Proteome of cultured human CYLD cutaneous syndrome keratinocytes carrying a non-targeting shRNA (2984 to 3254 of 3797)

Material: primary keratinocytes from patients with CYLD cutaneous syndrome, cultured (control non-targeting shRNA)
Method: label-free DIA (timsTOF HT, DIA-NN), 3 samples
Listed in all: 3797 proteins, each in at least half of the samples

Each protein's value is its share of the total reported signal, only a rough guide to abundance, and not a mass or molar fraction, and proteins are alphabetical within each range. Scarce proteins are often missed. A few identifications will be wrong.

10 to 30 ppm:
gene	accession	protein
AARSD1	Q9BTE6	Alanyl-tRNA editing protein Aarsd1
ABRACL	Q9P1F3	Costars family protein ABRACL
ACOT8	O14734	Acyl-coenzyme A thioesterase 8
ACVR1	Q04771	Activin receptor type-1
ADAM10	O14672	Disintegrin and metalloproteinase domain-containing protein 10
ADAMTS1	Q9UHI8	A disintegrin and metalloproteinase with thrombospondin motifs 1
ADPGK	Q9BRR6	ADP-dependent glucokinase
AGK	Q53H12	Acylglycerol kinase, mitochondrial
AGO1	Q9UL18	Protein argonaute-1
AGRN	O00468	Agrin
AIDA	Q96BJ3	Axin interactor, dorsalization-associated protein
AKAP13	Q12802	A-kinase anchor protein 13
ALAD	P13716	Delta-aminolevulinic acid dehydratase
ALG12	Q9BV10	Dol-P-Man:Man(7)GlcNAc(2)-PP-Dol alpha-1,6-mannosyltransferase
ALG5	Q9Y673	Dolichyl-phosphate beta-glucosyltransferase
AMFR	Q9UKV5	E3 ubiquitin-protein ligase AMFR
AMPH	P49418	Amphiphysin
ANKRD17	O75179	Ankyrin repeat domain-containing protein 17
AQR	O60306	RNA helicase aquarius
ARHGAP21	Q5T5U3	Rho GTPase-activating protein 21
ARHGEF17	Q96PE2	Rho guanine nucleotide exchange factor 17
ARMC9	Q7Z3E5	LisH domain-containing protein ARMC9
ARMCX1	Q9P291	Armadillo repeat-containing X-linked protein 1
ARVCF	O00192	Splicing regulator ARVCF
ATP5MK	Q96IX5	ATP synthase F(0) complex subunit k, mitochondrial
ATXN10	Q9UBB4	Ataxin-10
ATXN3	P54252	Ataxin-3
B4GALNT2	Q8NHY0	Beta-1,4 N-acetylgalactosaminyltransferase 2
BIRC2	Q13490	Baculoviral IAP repeat-containing protein 2
BIRC6	Q9NR09	Dual E2 ubiquitin-conjugating enzyme/E3 ubiquitin-protein ligase BIRC6
BORCS6	Q96GS4	BLOC-1-related complex subunit 6
BROX	Q5VW32	BRO1 domain-containing protein BROX
C3	P01024	Complement C3
CAMSAP2	Q08AD1	Calmodulin-regulated spectrin-associated protein 2
CARMIL1	Q5VZK9	F-actin-uncapping protein LRRC16A
CASP14	P31944	Caspase-14
CBX5	P45973	Chromobox protein homolog 5
CCDC51	Q96ER9	Mitochondrial potassium channel
CDC16	Q13042	Cell division cycle protein 16 homolog
CDC42EP3	Q9UKI2	Cdc42 effector protein 3
CDK1	P06493	Cyclin-dependent kinase 1
CDK18	Q07002	Cyclin-dependent kinase 18
CDK7	P50613	Cyclin-dependent kinase 7
CERCAM	Q5T4B2	Inactive glycosyltransferase 25 family member 3
CHLSN	Q9BRJ6	Protein cholesin
CHMP4C	Q96CF2	Charged multivesicular body protein 4c
CHST14	Q8NCH0	Carbohydrate sulfotransferase 14
CLPTM1L	Q96KA5	Lipid scramblase CLPTM1L
CNOT3	O75175	CCR4-NOT transcription complex subunit 3
COBLL1	Q53SF7	Cordon-bleu protein-like 1
COG1	Q8WTW3	Conserved oligomeric Golgi complex subunit 1
COG5	Q9UP83	Conserved oligomeric Golgi complex subunit 5
CPD	O75976	Carboxypeptidase D
CPSF1	Q10570	Cleavage and polyadenylation specificity factor subunit 1
CREB1	P16220	Cyclic AMP-responsive element-binding protein 1
CROT	Q9UKG9	Peroxisomal carnitine O-octanoyltransferase
CXCL14	O95715	C-X-C motif chemokine 14
CYFIP2	Q96F07	Cytoplasmic FMR1-interacting protein 2
CYTH3/CYTH2	O43739	Cytohesin-3
DAD1	P61803	Dolichyl-diphosphooligosaccharide--protein glycosyltransferase subunit DAD1
DDB2	Q92466	DNA damage-binding protein 2
DDX19B	Q9UMR2	ATP-dependent RNA helicase DDX19B
DDX56	Q9NY93	Probable ATP-dependent RNA helicase DDX56
DEF6	Q9H4E7	Differentially expressed in FDCP 6 homolog
DNAJC13	O75165	DnaJ homolog subfamily C member 13
DNAJC21	Q5F1R6	DnaJ homolog subfamily C member 21
DNASE2	O00115	Deoxyribonuclease-2-alpha
DNTTIP2	Q5QJE6	Deoxynucleotidyltransferase terminal-interacting protein 2
DSC3	Q14574	Desmocollin-3
DSG2	Q14126	Desmoglein-2
DYNLL1	P63167	Dynein light chain 1, cytoplasmic
EIF2B1	Q14232	Translation initiation factor eIF2B subunit alpha
ELAC2	Q9BQ52	Zinc phosphodiesterase ELAC protein 2
EMC10	Q5UCC4	ER membrane protein complex subunit 10
EML3	Q32P44	Echinoderm microtubule-associated protein-like 3
EPB41	P11171	Protein 4.1
EPHB4	P54760	Ephrin type-B receptor 4
EPS8	Q12929	Epidermal growth factor receptor kinase substrate 8
ETV6	P41212	Transcription factor ETV6
EXOSC1	Q9Y3B2	Exosome complex component CSL4
EXOSC4	Q9NPD3	Exosome complex component RRP41
FAM114A2	Q9NRY5	Protein FAM114A2
FAM91A1	Q658Y4	Protein FAM91A1
FBLN1	P23142	Fibulin-1
FBXO22	Q8NEZ5	F-box only protein 22
FBXW8	Q8N3Y1	F-box/WD repeat-containing protein 8
FECH	P22830	Ferrochelatase, mitochondrial
FKBP15	Q5T1M5	FK506-binding protein 15
FLRT3	Q9NZU0	Leucine-rich repeat transmembrane protein FLRT3
FOXRED1	Q96CU9	FAD-dependent oxidoreductase domain-containing protein 1
FRMD6	Q96NE9	FERM domain-containing protein 6
FRMD8	Q9BZ67	FERM domain-containing protein 8
FXR2	P51116	RNA-binding protein FXR2
FYCO1	Q9BQS8	FYVE and coiled-coil domain-containing protein 1
GABARAPL2	P60520	Gamma-aminobutyric acid receptor-associated protein-like 2
GGPS1	O95749	Geranylgeranyl pyrophosphate synthase
GLMN	Q92990	Glomulin
GNPDA2	Q8TDQ7	Glucosamine-6-phosphate deaminase 2
GPX4	P36969	Phospholipid hydroperoxide glutathione peroxidase GPX4
GSTZ1	O43708	Maleylacetoacetate isomerase
GTF2E2	P29084	Transcription initiation factor IIE subunit beta
GTF2H1	P32780	General transcription factor IIH subunit 1
GTPBP1	O00178	GTP-binding protein 1
H1-3	P16402	Histone H1.3
HDAC7	Q8WUI4	Histone deacetylase 7
HECTD3	Q5T447	E3 ubiquitin-protein ligase HECTD3
HEXIM1	O94992	Protein HEXIM1
HMOX1	P09601	Heme oxygenase 1
HOOK2	Q96ED9	Protein Hook homolog 2
HTATSF1	O43719	17S U2 SnRNP complex component HTATSF1
INPP1	P49441	Inositol polyphosphate 1-phosphatase
INTS1	Q8N201	Integrator complex subunit 1
IRF2BP2	Q7Z5L9	Interferon regulatory factor 2-binding protein 2
IWS1	Q96ST2	Protein IWS1 homolog
JAK1	P23458	Tyrosine-protein kinase JAK1
JUNB	P17275	Transcription factor JunB
KLHL21	Q9UJP4	Kelch-like protein 21
LDAF1	Q96B96	Lipid droplet assembly factor 1
LGALS3BP	Q08380	Galectin-3-binding protein
LIMCH1	Q9UPQ0	LIM and calponin homology domains-containing protein 1
LLPH	Q9BRT6	Protein LLP homolog
LPIN1	Q14693	Phosphatidate phosphatase LPIN1
LRRC57	Q8N9N7	Leucine-rich repeat-containing protein 57
LSG1	Q9H089	Large subunit GTPase 1 homolog
LTV1	Q96GA3	Protein LTV1 homolog
LXN	Q9BS40	Latexin
LYPLA2	O95372	Acyl-protein thioesterase 2
MAIP1	Q8WWC4	m-AAA protease-interacting protein 1, mitochondrial
MAK16	Q9BXY0	Protein MAK16 homolog
MAN2A1	Q16706	Alpha-mannosidase 2
MAP2	P11137	Microtubule-associated protein 2
MAP2K4	P45985	Dual specificity mitogen-activated protein kinase kinase 4
MAP4K4	O95819	Mitogen-activated protein kinase kinase kinase kinase 4
MAPK13	O15264	Mitogen-activated protein kinase 13
MAPK7	Q13164	Mitogen-activated protein kinase 7
METTL3	Q86U44	N(6)-adenosine-methyltransferase catalytic subunit METTL3
MGME1	Q9BQP7	Mitochondrial genome maintenance exonuclease 1
MGRN1	O60291	E3 ubiquitin-protein ligase MGRN1
MICAL2	O94851	[F-actin]-monooxygenase MICAL2
MPI	P34949	Mannose-6-phosphate isomerase
MRPL48	Q96GC5	Large ribosomal subunit protein mL48
MSRA	Q9UJ68	Mitochondrial peptide methionine sulfoxide reductase
MYLK3	Q32MK0	Myosin light chain kinase 3
NADK2	Q4G0N4	NAD kinase 2, mitochondrial
NAT14	Q8WUY8	Probable N-acetyltransferase 14
NCBP1	Q09161	Nuclear cap-binding protein subunit 1
NCBP3	Q53F19	Nuclear cap-binding protein subunit 3
NCSTN	Q92542	Nicastrin
NDE1	Q9NXR1	Nuclear distribution protein nudE homolog 1
NDUFA2	O43678	NADH dehydrogenase [ubiquinone] 1 alpha subcomplex subunit 2
NEDD4	P46934	E3 ubiquitin-protein ligase NEDD4
NFIC	P08651	Nuclear factor 1 C-type
NFIX	Q14938	Nuclear factor 1 X-type
NLRX1	Q86UT6	NLR family member X1
NMNAT1	Q9HAN9	Nicotinamide/nicotinic acid mononucleotide adenylyltransferase 1
NOL6	Q9H6R4	Nucleolar protein 6
NOL7	Q9UMY1	U3 small nucleolar RNA-associated protein NOL7
NOP16	Q9Y3C1	Nucleolar protein 16
NRM	Q8IXM6	Nurim
NTMT1	Q9BV86	N-terminal Xaa-Pro-Lys N-methyltransferase 1
NUBP2	Q9Y5Y2	Cytosolic Fe-S cluster assembly factor NUBP2
NUP210	Q8TEM1	Nuclear pore membrane glycoprotein 210
NUP35	Q8NFH5	Nucleoporin NUP35
OSGEP	Q9NPF4	tRNA N6-adenosine threonylcarbamoyltransferase
PAAF1	Q9BRP4	Proteasomal ATPase-associated factor 1
PALS2	Q9NZW5	Protein PALS2
PATL1	Q86TB9	Protein PAT1 homolog 1
PCTP	Q9UKL6	Phosphatidylcholine transfer protein
PDIA5	Q14554	Protein disulfide-isomerase A5
PLEKHA1	Q9HB21	Pleckstrin homology domain-containing family A member 1
PLXNB1	O43157	Plexin-B1
POGLUT3	Q7Z4H8	Protein O-glucosyltransferase 3
POGZ	Q7Z3K3	Pogo transposable element with ZNF domain
PPIP5K2	O43314	Inositol hexakisphosphate and diphosphoinositol-pentakisphosphate kinase 2
PPP1R10	Q96QC0	Serine/threonine-protein phosphatase 1 regulatory subunit 10
PPP1R8	Q12972	Nuclear inhibitor of protein phosphatase 1
PRORP	O15091	Mitochondrial ribonuclease P catalytic subunit
QKI	Q96PU8	KH domain-containing RNA-binding protein QKI
RAB11FIP5	Q9BXF6	Rab11 family-interacting protein 5
RAF1	P04049	RAF proto-oncogene serine/threonine-protein kinase
RANBP3	Q9H6Z4	Ran-binding protein 3
RANBP6	O60518	Ran-binding protein 6
RAPH1	Q70E73	Ras-associated and pleckstrin homology domains-containing protein 1
RAVER1	Q8IY67	Ribonucleoprotein PTB-binding 1
RBM27	Q9P2N5	RNA-binding protein 27
REPS1	Q96D71	RalBP1-associated Eps domain-containing protein 1
RILPL1	Q5EBL4	RILP-like protein 1
RIN1	Q13671	Ras and Rab interactor 1
RIPK2	O43353	Receptor-interacting serine/threonine-protein kinase 2
RNF213	Q63HN8	E3 ubiquitin-protein ligase RNF213
RNF40	O75150	E3 ubiquitin-protein ligase BRE1B
RPL7L1	Q6DKI1	Ribosomal protein uL30-like
RRM2B	Q7LG56	Ribonucleoside-diphosphate reductase subunit M2 B
RRP1B	Q14684	Ribosomal RNA processing protein 1 homolog B
SAP30BP	Q9UHR5	SAP30-binding protein
SARS2	Q9NP81	Serine--tRNA ligase, mitochondrial
SCPEP1	Q9HB40	Retinoid-inducible serine carboxypeptidase
SCRN2	Q96FV2	Secernin-2
SEC22A	Q96IW7	Vesicle-trafficking protein SEC22a
SELENOO	Q9BVL4	Protein adenylyltransferase SelO, mitochondrial
SETD7	Q8WTS6	Histone-lysine N-methyltransferase SETD7
SHANK2	Q9UPX8	SH3 and multiple ankyrin repeat domains protein 2
SIAE	Q9HAT2	Sialate O-acetylesterase
SIGMAR1	Q99720	Sigma non-opioid intracellular receptor 1
SIRT2	Q8IXJ6	NAD-dependent protein deacetylase sirtuin-2
SLC2A6	Q9UGQ3	Solute carrier family 2, facilitated glucose transporter member 6
SLC30A6	Q6NXT4	Zinc transporter 6
SLC35E1	Q96K37	Solute carrier family 35 member E1
SMAD2	Q15796	Mothers against decapentaplegic homolog 2
SMAP1	Q8IYB5	Stromal membrane-associated protein 1
SMARCE1	Q969G3	SWI/SNF-related matrix-associated actin-dependent regulator of chromatin subfamily E member 1
SMNDC1	O75940	Survival of motor neuron-related-splicing factor 30
SMPD4	Q9NXE4	Sphingomyelin phosphodiesterase 4
SNF8	Q96H20	Vacuolar-sorting protein SNF8
SNX9	Q9Y5X1	Sorting nexin-9
SPATA20	Q8TB22	Spermatogenesis-associated protein 20
STAM	Q92783	Signal transducing adapter molecule 1
STBD1	O95210	Starch-binding domain-containing protein 1
STK38	Q15208	Serine/threonine-protein kinase 38
STX8	Q9UNK0	Syntaxin-8
SURF6	O75683	Surfeit locus protein 6
SYNE2	Q8WXH0	Nesprin-2
TANC2	Q9HCD6	Protein TANC2
TAOK1	Q7L7X3	Serine/threonine-protein kinase TAO1
TBC1D17	Q9HA65	TBC1 domain family member 17
TBC1D4	O60343	TBC1 domain family member 4
TCEA1	P23193	Transcription elongation factor A protein 1
TDRP	Q86YL5	Testis development-related protein
TENM2	Q9NT68	Teneurin-2
TFIP11	Q9UBB9	Tuftelin-interacting protein 11
THG1L	Q9NWX6	Probable tRNA(His) guanylyltransferase
THOC5	Q13769	THO complex subunit 5
TIMM23	O14925	Mitochondrial import inner membrane translocase subunit Tim23
TLE3	Q04726	Transducin-like enhancer protein 3
TMEM63A	O94886	Mechanosensitive cation channel TMEM63A
TMSB10	P63313	Thymosin beta-10
TOMM34	Q15785	Mitochondrial import receptor subunit TOM34
TOR1A	O14656	Torsin-1A
TOR1B	O14657	Torsin-1B
TP53RK	Q96S44	EKC/KEOPS complex subunit TP53RK
TP63	Q9H3D4	Tumor protein 63
TRAPPC4	Q9Y296	Trafficking protein particle complex subunit 4
TRAPPC5	Q8IUR0	Trafficking protein particle complex subunit 5
TRIP11	Q15643	Thyroid receptor-interacting protein 11
TRIP12	Q14669	E3 ubiquitin-protein ligase TRIP12
TSR1	Q2NL82	Pre-rRNA-processing protein TSR1 homolog
UAP1	Q16222	UDP-N-acetylhexosamine pyrophosphorylase
UAP1L1	Q3KQV9	UDP-N-acetylhexosamine pyrophosphorylase-like protein 1
UBAP2	Q5T6F2	Ubiquitin-associated protein 2
UBE2O	Q9C0C9	(E3-independent) E2 ubiquitin-conjugating enzyme
UBE4A	Q14139	Ubiquitin conjugation factor E4 A
UBE4B	O95155	Ubiquitin conjugation factor E4 B
UTP4	Q969X6	U3 small nucleolar RNA-associated protein 4 homolog
VANGL1	Q8TAA9	Vang-like protein 1
VCPIP1	Q96JH7	Deubiquitinating protein VCPIP1
VIPAS39	Q9H9C1	Spermatogenesis-defective protein 39 homolog
VPS26B	Q4G0F5	Vacuolar protein sorting-associated protein 26B
VPS52	Q8N1B4	Vacuolar protein sorting-associated protein 52 homolog
WRNIP1	Q96S55	ATPase WRNIP1
XPOT	O43592	Exportin-T
XRCC1	P18887	DNA repair protein XRCC1
YAP1	P46937	Transcriptional coactivator YAP1
YIPF3	Q9GZM5	Protein YIPF3
YIPF6	Q96EC8	Protein YIPF6
YY1	P25490	Transcriptional repressor protein YY1
ZC3H18	Q86VM9	Zinc finger CCCH domain-containing protein 18
ZDHHC5	Q9C0B5	Palmitoyltransferase ZDHHC5
ZFYVE16	Q7Z3T8	Zinc finger FYVE domain-containing protein 16
ZFYVE19	Q96K21	Abscission/NoCut checkpoint regulator
ZNF512	Q96ME7	Zinc finger protein 512
ZNG1B/ZNG1A	Q8IUF1	Zinc-regulated GTPase metalloprotein activator 1B